Mitochondrial pyruvate carrier 1 (MPC1), Arabidopsis thaliana

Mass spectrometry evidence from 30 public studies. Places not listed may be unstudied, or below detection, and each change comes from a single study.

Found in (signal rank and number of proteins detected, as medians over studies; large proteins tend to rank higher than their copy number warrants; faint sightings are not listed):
• cultured cells  no. 560 of 4700 (2 studies, 260 to 850)
• cell suspension culture  no. 1100 of 4800 (1 study)
• seed  no. 1400 of 7800 (1 study)
• root  no. 1200 of 4800 (3 studies, 500 to 4600)
• shoot  no. 1300 of 4100 (2 studies, 900 to 1800)
• embryo  no. 920 of 1900 (1 study)
• rosette  no. 1700 of 4600 (2 studies, 1600 to 1700)
• whole plant  no. 1900 of 4800 (4 studies, 730 to 2700)
• seedling  no. 1800 of 4300 (7 studies, 870 to 4100)
• leaf  no. 1800 of 3700 (3 studies, 1300 to 2000)
• leaf epidermis  no. 2000 of 3700 (1 study)
• leaf epidermis (Arabidopsis thaliana with Fusarium graminearum)  no. 2400 of 3600 (1 study)

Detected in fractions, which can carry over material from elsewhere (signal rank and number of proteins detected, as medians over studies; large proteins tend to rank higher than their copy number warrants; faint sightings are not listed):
• leaf, thylakoid membranes  no. 310 of 2000 (1 study)
• chloroplasts  no. 740 of 3700 (1 study)
• root, plasma membrane  no. 880 of 4800 (1 study)

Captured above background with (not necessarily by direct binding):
• streptavidin pull-downs of mitochondria from Arabidopsis thaliana root cell cultures | MTF BirA mitochondrial pull-down vs wild-type control pull-down | 2.4-fold (n=3)
• anti-GFP pull-downs from three-week-old Arabidopsis thaliana plants | SWI3D-YFP pull-down vs YFP-only control | quantified only in SWI3D bait (n=3)